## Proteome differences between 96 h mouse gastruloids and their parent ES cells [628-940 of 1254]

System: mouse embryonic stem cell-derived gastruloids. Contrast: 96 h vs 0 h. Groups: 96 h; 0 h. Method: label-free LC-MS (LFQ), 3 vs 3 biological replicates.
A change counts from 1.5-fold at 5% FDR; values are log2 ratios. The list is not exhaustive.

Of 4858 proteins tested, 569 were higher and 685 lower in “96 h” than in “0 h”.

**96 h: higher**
gene name,protein,log2 ratio,q
Cdc34,Ubiquitin-conjugating enzyme E2 R1,+1.0,0.0001
Ptrh2,"Peptidyl-tRNA hydrolase 2, mitochondrial",+1.0,8e-06
Dbn1,Drebrin,+1.0,0.0002
Rhog,Rho-related GTP-binding protein RhoG,+1.0,0.002
Vps37c,Vacuolar protein sorting-associated protein 37C,+1.0,0.008
Khdrbs1,"KH domain-containing, RNA-binding, signal transduction-associated protein 1",+1.0,2e-05
Morf4l2,Mortality factor 4-like protein 2,+1.0,0.0001
Tram1,Translocating chain-associated membrane protein 1,+1.0,0.0009
Epb41l3,Band 4.1-like protein 3,+1.0,0.02
Nt5c2,Cytosolic purine 5'-nucleotidase,+1.0,0.003
Ndufaf4,NADH dehydrogenase [ubiquinone] 1 alpha subcomplex assembly factor 4,+1.0,0.02
Sephs2,"Selenide, water dikinase 2",+0.9,0.003
Msh3,DNA mismatch repair protein,+0.9,0.01
Asf1a,Histone chaperone ASF1A,+0.9,0.002
Vps37b,Vacuolar protein sorting-associated protein 37B,+0.9,0.003
Dhrs4,Dehydrogenase/reductase SDR family member 4,+0.9,0.007
Casp6,Caspase-6,+0.9,0.002
Acsl3,Fatty acid CoA ligase Acsl3,+0.9,5e-05
Tlk1,Serine/threonine-protein kinase tousled-like 1,+0.9,0.0007
Rragc,Ras-related GTP-binding protein C,+0.9,0.0001
Commd7,COMM domain-containing protein 7,+0.9,0.0008
Mogs,Mannosyl-oligosaccharide glucosidase,+0.9,0.0002
Irf2bp1,Interferon regulatory factor 2-binding protein 1,+0.9,0.0009
Dsp,Desmoplakin,+0.9,0.04
Grcc10,Protein C10,+0.9,0.03
Tsen34,tRNA-splicing endonuclease subunit Sen34,+0.9,0.001
Zmat3,Zinc finger matrin-type protein 3,+0.9,0.007
Commd3,COMM domain-containing protein 3,+0.9,0.002
Poglut2,Protein O-glucosyltransferase 2,+0.9,0.003
Gnai2,Guanine nucleotide-binding protein G(i) subunit alpha-2,+0.9,2e-05
DSCC1,Sister chromatid cohesion protein DCC1,+0.9,0.0004
Tbca,Tubulin-specific chaperone A,+0.9,0.0003
Slc2a1,"Solute carrier family 2, facilitated glucose transporter member 1",+0.9,5e-05
Plekha5,"Pleckstrin homology domain containing, family A member 5",+0.9,0.0004
Arpc3,Actin-related protein 2/3 complex subunit 3,+0.9,0.005
Lama5,Laminin subunit alpha-5,+0.9,0.0003
Prkar1a,cAMP-dependent protein kinase type I-alpha regulatory subunit,+0.9,0.0002
Ctps2,CTP synthase 2,+0.9,0.0005
Bnip1,Vesicle transport protein SEC20,+0.9,0.001
Ap3s1,AP-3 complex subunit sigma-1,+0.9,0.0005
Phpt1,14 kDa phosphohistidine phosphatase,+0.9,0.0006
Fntb,Protein farnesyltransferase subunit beta,+0.9,0.005
Ptp4a2,Protein tyrosine phosphatase type IVA 2,+0.9,0.003
Glmn,Glomulin,+0.9,0.04
Npc1,NPC intracellular cholesterol transporter 1,+0.9,0.006
Zc3hav1l,Zinc finger CCCH-type antiviral protein 1-like,+0.9,0.004
Mettl1,tRNA (guanine-N(7)-)-methyltransferase,+0.9,0.0007
Utp14b,U3 small nucleolar RNA-associated protein 14 homolog B,+0.9,0.002
Wdr6,tRNA (34-2'-O)-methyltransferase regulator WDR6,+0.9,0.0006
Mea1,Male-enhanced antigen 1,+0.9,0.009
Ecpas,Proteasome adapter and scaffold protein ECM29,+0.9,7e-05
Lancl2,LanC-like protein 2,+0.9,0.0003
Smarcc2,SWI/SNF complex subunit SMARCC2,+0.9,0.005
Etv6,Transcription factor ETV6,+0.9,0.004
Commd1,COMM domain-containing protein 1,+0.9,0.02
Dcxr,L-xylulose reductase,+0.9,0.03
Tbl1x,F-box-like/WD repeat-containing protein TBL1X,+0.9,0.0001
Pard3,Partitioning defective 3 homolog,+0.9,0.006
Acat2,"Acetyl-CoA acetyltransferase, cytosolic",+0.8,0.0003
Bend3,BEN domain-containing protein 3,+0.8,0.0007
Dcakd,Dephospho-CoA kinase domain-containing protein,+0.8,5e-05
Emc7,Endoplasmic reticulum membrane protein complex subunit 7,+0.8,0.0004
Mest,Mesoderm-specific transcript protein,+0.8,0.003
Rab1b,Ras-related protein Rab-1B,+0.8,0.0002
Ociad1,OCIA domain-containing protein 1,+0.8,0.0004
Commd9,COMM domain-containing protein 9,+0.8,0.01
Cyfip2,Cytoplasmic FMR1-interacting protein 2,+0.8,0.003
Cdca7l,Cell division cycle-associated 7-like protein,+0.8,0.001
Pfn2,Profilin-2,+0.8,0.002
Cad,Multifunctional protein CAD,+0.8,4e-05
Thyn1,Thymocyte nuclear protein 1,+0.8,0.001
Surf4,Surfeit locus protein 4,+0.8,0.0001
Commd2,COMM domain-containing protein 2,+0.8,0.001
Atp13a1,Endoplasmic reticulum transmembrane helix translocase,+0.8,0.0005
Prkra,Interferon-inducible double-stranded RNA-dependent protein kinase activator A,+0.8,0.001
Nrbp1,Nuclear receptor-binding protein,+0.8,0.0009
Rragb,Ras-related GTP-binding protein B,+0.8,0.002
Slc12a9,Solute carrier family 12 member 9,+0.8,0.02
Coa7,Cytochrome c oxidase assembly factor 7,+0.8,0.0004
Usp3,Ubiquitin carboxyl-terminal hydrolase 3,+0.8,0.0009
Agpat3,1-acyl-sn-glycerol-3-phosphate acyltransferase gamma,+0.8,0.03
Otud5,OTU domain-containing protein 5,+0.8,0.008
Morf4l1,Mortality factor 4-like protein 1,+0.8,0.0001
Add1,Alpha-adducin,+0.8,0.0008
Rab34,Ras-related protein Rab-34,+0.8,0.03
Etnk1,Ethanolamine kinase 1,+0.8,0.002
Clptm1,Putative lipid scramblase CLPTM1,+0.8,0.0004
Nme7,Nucleoside diphosphate kinase homolog 7,+0.8,0.001
Sdad1,Protein SDA1 homolog,+0.8,0.002
Fkbp10,Peptidyl-prolyl cis-trans isomerase FKBP10,+0.8,0.006
Dcun1d1,DCN1-like protein 1,+0.8,0.002
Gstt2,Glutathione S-transferase theta-2,+0.8,0.01
Dhrs13,Dehydrogenase/reductase SDR family member 13,+0.8,0.002
Kin,DNA/RNA-binding protein KIN17,+0.8,0.003
Znf280c,Zinc finger protein 280C,+0.8,0.002
Ubl5,Ubiquitin-like protein 5,+0.8,0.002
Tmed1,Transmembrane emp24 domain-containing protein 1,+0.8,0.002
Ube4a,Ubiquitin conjugation factor E4 A,+0.8,0.009
Reep5,Receptor expression-enhancing protein,+0.8,0.001
Vamp7,Vesicle-associated membrane protein 7,+0.8,0.006
Dock1,Dedicator of cytokinesis protein 1,+0.8,0.002
Dbnl,Drebrin-like protein,+0.8,0.0002
Cyp20a1,Cytochrome P450 20A1,+0.8,0.0008
Acyp1,Acylphosphatase-1,+0.8,0.003
Ccdc22,Coiled-coil domain-containing protein 22,+0.8,0.002
Lztfl1,Leucine zipper transcription factor-like protein 1,+0.8,0.0008
Fkbp2,Peptidyl-prolyl cis-trans isomerase FKBP2,+0.8,0.002
Rps21,Small ribosomal subunit protein eS21,+0.8,0.02
Ogfod3,2-oxoglutarate and iron-dependent oxygenase domain-containing protein 3,+0.8,0.006
Ncstn,Nicastrin,+0.8,0.003
Mtr,Methionine synthase,+0.8,0.001
Med23,Mediator of RNA polymerase II transcription subunit 23,+0.8,0.003
Znhit6,Box C/D snoRNA protein 1,+0.8,0.004
Timm9,Mitochondrial import inner membrane translocase subunit Tim9,+0.7,0.04
Abcb7,"Iron-sulfur clusters transporter ABCB7, mitochondrial",+0.7,0.004
Arid2,AT-rich interactive domain-containing protein 2,+0.7,0.001
Ak3,"GTP:AMP phosphotransferase AK3, mitochondrial",+0.7,0.05
Zyg11b,Protein zyg-11 homolog B,+0.7,0.003
Ahcy,Adenosylhomocysteinase,+0.7,0.0001
Erp44,Endoplasmic reticulum resident protein 44,+0.7,0.003
Aacs,Acetoacetyl-CoA synthetase,+0.7,0.0003
Septin8,Septin-8,+0.7,0.05
Hdlbp,Vigilin,+0.7,3e-05
H1f10,"H1 histone family, member X",+0.7,0.001
Ift74,Intraflagellar transport protein 74 homolog,+0.7,0.01
Txnrd3,Thioredoxin reductase 3,+0.7,0.006
Timm23,Mitochondrial import inner membrane translocase subunit Tim23,+0.7,0.0003
Mrpl49,Large ribosomal subunit protein mL49,+0.7,0.01
Ppp4r3b,Serine/threonine-protein phosphatase 4 regulatory subunit 3B,+0.7,0.02
Dnajc3,DnaJ homolog subfamily C member 3,+0.7,0.001
Pafah1b3,Platelet-activating factor acetylhydrolase IB subunit alpha1,+0.7,0.0001
Ube2e2,Ubiquitin-conjugating enzyme E2 E2,+0.7,0.02
Nosip,Nitric oxide synthase-interacting protein,+0.7,0.003
Xpo6,Exportin-6,+0.7,0.004
Ncor1,Nuclear receptor corepressor 1,+0.7,0.001
Rap2c,Ras-related protein Rap-2c,+0.7,0.02
Rlim,E3 ubiquitin-protein ligase RLIM,+0.7,0.02
Emc3,ER membrane protein complex subunit 3,+0.7,0.009
Ccdc137,Coiled-coil domain-containing protein 137,+0.7,0.004
Hsd17b7,3-keto-steroid reductase/17-beta-hydroxysteroid dehydrogenase 7,+0.7,0.01
Mvb12a,Multivesicular body subunit 12A,+0.7,0.03
Wdr4,tRNA (guanine-N(7)-)-methyltransferase non-catalytic subunit WDR4,+0.7,0.001
Maoa,Amine oxidase [flavin-containing] A,+0.7,0.0006
Ankmy2,Ankyrin repeat and MYND domain-containing protein 2,+0.7,0.002
Eif4h,Eukaryotic translation initiation factor 4H,+0.7,0.0001
Lamtor1,Ragulator complex protein LAMTOR1,+0.7,0.0007
Tpp1,Tripeptidyl-peptidase 1,+0.7,0.003
Acot1,Acyl-coenzyme A thioesterase 1,+0.7,0.0004
Dohh,Deoxyhypusine hydroxylase,+0.7,0.0005
Dnmt3a,DNA (cytosine-5)-methyltransferase 3A,+0.7,0.0002
Tyw1,S-adenosyl-L-methionine-dependent tRNA 4-demethylwyosine synthase TYW1,+0.7,0.004
Actr1a,Alpha-centractin,+0.7,0.001
Zfand6,AN1-type zinc finger protein 6,+0.7,0.01
Ctnnb1,Catenin beta-1,+0.7,4e-05
Msn,Moesin,+0.7,0.0001
G6pdx,Glucose-6-phosphate 1-dehydrogenase X,+0.7,0.0001
Chaf1a,Chromatin assembly factor 1 subunit A,+0.7,0.002

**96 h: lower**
symbol,protein name,log2 ratio,q
Zscan21,Zinc finger and SCAN domain-containing protein 21,-1.1,0.003
Impa2,Inositol monophosphatase 2,-1.1,0.0003
Lmtk2,Serine/threonine-protein kinase LMTK2,-1.1,0.002
Pdk1,"[Pyruvate dehydrogenase (acetyl-transferring)] kinase isozyme 1, mitochondrial",-1.1,7e-05
Nusap1,Nucleolar and spindle-associated protein 1,-1.1,0.0003
Helb,DNA helicase B,-1.1,7e-05
Mfge8,Lactadherin,-1.1,0.0001
Tmem14c,Transmembrane protein 14C,-1.1,0.003
Gna13,Guanine nucleotide-binding protein subunit alpha-13,-1.1,5e-05
Sap30,Histone deacetylase complex subunit SAP30,-1.1,0.0002
Gpt2,Alanine aminotransferase 2,-1.1,0.0001
Jarid2,Protein Jumonji,-1.1,0.0006
Cisd3,"CDGSH iron-sulfur domain-containing protein 3, mitochondrial",-1.1,0.01
Mcat,"Malonyl-CoA-acyl carrier protein transacylase, mitochondrial",-1.1,0.009
Baz2a,Bromodomain adjacent to zinc finger domain protein 2A,-1.1,6e-05
Pls1,Plastin-1,-1.1,0.002
Mri1,Methylthioribose-1-phosphate isomerase,-1.1,8e-05
Clybl,"Citramalyl-CoA lyase, mitochondrial",-1.1,0.0001
Alg13,UDP-N-acetylglucosamine transferase subunit ALG13,-1.1,0.001
Anpep,Aminopeptidase N,-1.1,0.004
Igf2bp2,Insulin-like growth factor 2 mRNA-binding protein 2,-1.1,3e-05
Cpne3,Copine-3,-1.1,2e-05
Hus1,Checkpoint protein HUS1,-1.1,0.002
Phaf1,Phagosome assembly factor 1,-1.1,0.0004
Sipa1l2,Signal-induced proliferation-associated 1-like protein 2,-1.1,0.002
Ulk1,Serine/threonine-protein kinase ULK1,-1.1,0.002
P4ha2,Prolyl 4-hydroxylase subunit alpha-2,-1.1,0.006
Jup,Junction plakoglobin,-1.0,4e-05
Fech,"Ferrochelatase, mitochondrial",-1.0,0.0005
Crlf3,Cytokine receptor-like factor 3,-1.0,9e-05
Nova2,RNA-binding protein Nova-2,-1.0,0.001
Blvra,Biliverdin reductase A,-1.0,0.0005
Cryz,Quinone oxidoreductase,-1.0,0.0003
Ttc39b,Tetratricopeptide repeat protein 39B,-1.0,0.0004
Fdxr,"NADPH:adrenodoxin oxidoreductase, mitochondrial",-1.0,0.0004
Msmo1,Methylsterol monooxygenase 1,-1.0,0.0009
Macf1,"Microtubule-actin cross-linking factor 1, isoforms 1/2/3/4",-1.0,4e-05
Grpel2,"GrpE protein homolog 2, mitochondrial",-1.0,0.004
Ero1a,ERO1-like protein alpha,-1.0,2e-05
Aars1,"Alanine--tRNA ligase, cytoplasmic",-1.0,2e-05
Vkorc1l1,Vitamin K epoxide reductase complex subunit 1-like protein 1,-1.0,0.002
Fpgs,"Folylpolyglutamate synthase, mitochondrial",-1.0,0.0003
Ccdc43,Coiled-coil domain-containing protein 43,-1.0,0.005
Galm,Galactose mutarotase,-1.0,0.0009
Uri1,Unconventional prefoldin RPB5 interactor,-1.0,0.0006
Cisd1,CDGSH iron-sulfur domain-containing protein 1,-1.0,6e-05
Pak4,Serine/threonine-protein kinase PAK 4,-1.0,0.0001
Dock6,Dedicator of cytokinesis protein 6,-1.0,0.0005
Prkci,Protein kinase C,-1.0,7e-05
Hells,Lymphocyte-specific helicase,-1.0,2e-05
Ska3,SKA complex subunit 3,-1.0,0.0004
Cnn2,Calponin-2,-1.0,0.001
Epha4,Ephrin type-A receptor 4,-1.0,0.0005
Sptbn2,Spectrin beta chain,-1.0,0.003
Golga3,Golgin subfamily A member 3,-1.0,0.002
Itga3,Integrin alpha-3,-1.0,0.001
Vapa,Vesicle-associated membrane protein-associated protein A,-1.0,0.008
Acads,"Short-chain specific acyl-CoA dehydrogenase, mitochondrial",-1.0,2e-05
Zfp217,Zinc finger protein 217,-1.0,0.0009
Sall1,Sal-like protein 1,-1.0,0.003
Cenpv,Centromere protein V,-1.0,0.0005
Acp6,Lysophosphatidic acid phosphatase type 6,-1.0,0.0002
Itga6,Integrin alpha-6,-1.0,5e-05
Aim2,Interferon-inducible protein AIM2,-1.0,0.0007
Ankrd13a,Ankyrin repeat domain-containing protein 13A,-1.0,0.003
Trip12,E3 ubiquitin-protein ligase TRIP12,-1.0,9e-06
Ndufaf7,"Protein arginine methyltransferase NDUFAF7, mitochondrial",-1.0,0.002
Galk1,Galactokinase,-1.0,3e-05
Trim24,Transcription intermediary factor 1-alpha,-1.0,4e-05
Pkp2,Plakophilin-2,-1.0,0.004
Rif1,Telomere-associated protein RIF1,-0.9,8e-06
Rcn3,Reticulocalbin-3,-0.9,0.002
Kmt2b,Histone-lysine N-methyltransferase 2B,-0.9,0.0006
Amdhd2,N-acetylglucosamine-6-phosphate deacetylase,-0.9,0.002
Atp5if1,"ATPase inhibitor, mitochondrial",-0.9,0.02
Ass1,Argininosuccinate synthase,-0.9,1e-05
Brca1,Breast cancer type 1 susceptibility protein homolog,-0.9,0.0002
Acsl1,Long-chain-fatty-acid--CoA ligase 1,-0.9,0.0001
Slc12a7,Solute carrier family 12 member 7,-0.9,0.0001
Gldc,"Glycine dehydrogenase (decarboxylating), mitochondrial",-0.9,6e-06
Ppm1b,Protein phosphatase 1B,-0.9,2e-05
Cwc27,Spliceosome-associated protein CWC27 homolog,-0.9,0.0002
Rsrc2,Arginine/serine-rich coiled-coil protein 2,-0.9,0.0004
Tigar,"Fructose-2,6-bisphosphatase TIGAR",-0.9,0.0005
Glb1,Beta-galactosidase,-0.9,0.003
Ect2,Protein ECT2,-0.9,0.002
Tipin,TIMELESS-interacting protein,-0.9,0.009
Gnpda1,Glucosamine-6-phosphate deaminase 1,-0.9,4e-05
Nagk,N-acetyl-D-glucosamine kinase,-0.9,0.0009
Cyb5r1,NADH-cytochrome b5 reductase 1,-0.9,0.0005
Mpc2,Mitochondrial pyruvate carrier 2,-0.9,0.009
Bcas3,BCAS3 microtubule associated cell migration factor,-0.9,0.002
Fermt2,Fermitin family homolog 2,-0.9,3e-05
Slc29a1,Equilibrative nucleoside transporter 1,-0.9,0.0006
Ergic2,Endoplasmic reticulum-Golgi intermediate compartment protein 2,-0.9,0.006
Zrsr2-ps1,U2 small nuclear ribonucleoprotein auxiliary factor 35 kDa subunit-related protein 2-like,-0.9,0.008
Ccna2,Cyclin-A2,-0.9,0.0006
Top2a,DNA topoisomerase 2-alpha,-0.9,7e-06
Hibch,"3-hydroxyisobutyryl-CoA hydrolase, mitochondrial",-0.9,0.0002
Gpd1l,Glycerol-3-phosphate dehydrogenase 1-like protein,-0.9,0.0007
Fn1,Fibronectin,-0.9,0.04
Taf5,Transcription initiation factor TFIID subunit 5,-0.9,0.0007
Amt,"Aminomethyltransferase, mitochondrial",-0.9,0.0006
Map2k3,Dual specificity mitogen-activated protein kinase kinase 3,-0.9,0.0004
Rbm47,RNA-binding protein 47,-0.9,0.02
Tpd52,Tumor protein D52,-0.9,0.0001
Gdi1,Rab GDP dissociation inhibitor alpha,-0.9,6e-05
Aldoc,Fructose-bisphosphate aldolase C,-0.9,0.0003
Gaa,Lysosomal alpha-glucosidase,-0.9,0.0009
Ccdc117,Coiled-coil domain-containing protein 117,-0.9,0.002
Hspbap1,HSPB1-associated protein 1,-0.9,0.0001
Kif2c,Kinesin-like protein KIF2C,-0.9,9e-05
Eri3,ERI1 exoribonuclease 3,-0.9,0.009
Kif11,Kinesin-like protein KIF11,-0.9,3e-05
Sde2,Splicing regulator SDE2,-0.9,0.002
Msh6,DNA mismatch repair protein Msh6,-0.9,1e-05
Cbr4,3-oxoacyl-[acyl-carrier-protein] reductase,-0.9,0.004
Tns3,Tensin-3,-0.9,0.0005
Mtmr7,Phosphatidylinositol-3-phosphate phosphatase MTMR7,-0.9,0.0006
Morc3,MORC family CW-type zinc finger protein 3,-0.9,0.0001
Abcd3,ATP-binding cassette sub-family D member 3,-0.8,0.0005
Ckap2,Cytoskeleton-associated protein 2,-0.8,0.001
Flad1,FAD synthase,-0.8,0.002
Agfg1,Arf-GAP domain and FG repeat-containing protein 1,-0.8,0.0003
Kdm5b,Lysine-specific demethylase 5B,-0.8,0.0001
Cgn,Cingulin,-0.8,0.0004
Tpx2,Targeting protein for Xklp2,-0.8,5e-05
Resf1,Retroelement silencing factor 1,-0.8,0.02
Nars1,"Asparagine--tRNA ligase, cytoplasmic",-0.8,1e-05
Prune1,Exopolyphosphatase PRUNE1,-0.8,0.0003
Racgap1,Rac GTPase-activating protein 1,-0.8,0.0005
Rab5a,Ras-related protein Rab-5A,-0.8,0.0004
Hexa,Beta-hexosaminidase subunit alpha,-0.8,0.002
Necap2,Adaptin ear-binding coat-associated protein 2,-0.8,0.001
Pias2,E3 SUMO-protein ligase PIAS2,-0.8,0.001
Tcea1,Transcription elongation factor A protein 1,-0.8,0.0001
Usp38,Ubiquitin carboxyl-terminal hydrolase 38,-0.8,0.02
Cenpu,Centromere protein U,-0.8,0.03
Prmt7,Protein arginine N-methyltransferase 7,-0.8,0.0001
Mta3,Metastasis-associated protein MTA3,-0.8,0.0008
2310022A10Rik,Uncharacterized protein C19orf47 homolog,-0.8,0.002
Akr1b8,Aldose reductase-related protein 2,-0.8,0.002
Pxn,Paxillin,-0.8,0.001
Sumo2,Small ubiquitin-related modifier 2,-0.8,0.0005
Usp26,Ubiquitin carboxyl-terminal hydrolase 26,-0.8,0.0003
Sod1,Superoxide dismutase [Cu-Zn],-0.8,5e-05
Ppm1a,Protein phosphatase 1A,-0.8,0.001
Actn4,Alpha-actinin-4,-0.8,2e-05
Gcdh,"Glutaryl-CoA dehydrogenase, mitochondrial",-0.8,0.0004
Hspa4,Heat shock 70 kDa protein 4,-0.8,8e-06
5730455P16Rik,Protein Njmu-R1,-0.8,0.005
Senp3,Sentrin-specific protease 3,-0.8,0.0001
Ggps1,Geranylgeranyl pyrophosphate synthase,-0.8,0.005
Rex1bd,Required for excision 1-B domain-containing protein,-0.8,0.03
Rmdn3,Regulator of microtubule dynamics protein 3,-0.8,0.02
Rpl37,Large ribosomal subunit protein eL37,-0.8,0.005